## ETFDH Electron transfer flavoprotein-ubiquinone oxidoreductase, Macaca fascicularis

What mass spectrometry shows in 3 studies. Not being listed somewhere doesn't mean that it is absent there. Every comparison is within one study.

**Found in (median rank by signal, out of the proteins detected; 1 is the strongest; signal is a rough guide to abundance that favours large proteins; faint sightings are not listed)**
sperm | #690 of 1500 (1 study)
spinal cord | #1400 of 5200 (1 study)
cerebral cortex | #1700 of 5300 (1 study)

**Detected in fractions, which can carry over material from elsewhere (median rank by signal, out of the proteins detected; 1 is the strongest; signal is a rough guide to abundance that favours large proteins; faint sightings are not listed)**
cerebral cortex, synaptosomes | #750 of 7900 (1 study)